## Chlamydomonas reinhardtii CHLRE_06g278165v5 – (1 of 37) 3.4.24.38 - Gametolysin / Lysin

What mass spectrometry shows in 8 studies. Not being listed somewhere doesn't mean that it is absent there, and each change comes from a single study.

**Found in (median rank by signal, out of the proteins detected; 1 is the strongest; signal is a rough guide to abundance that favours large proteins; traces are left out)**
  cultured cells: no. 2000 of 3400 (7 studies, 1000 to 2300)

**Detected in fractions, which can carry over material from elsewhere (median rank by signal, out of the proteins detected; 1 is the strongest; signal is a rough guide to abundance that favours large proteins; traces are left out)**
  culture medium: no. 15 of 450 (1 study)

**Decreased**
  Chlamydomonas reinhardtii cells grown photoautotrophically in TP medium (strains CC-124, CC-125 and CC-4375 IFT46::YFP) | high light for 24 h vs normal light | 1.9× (n=12)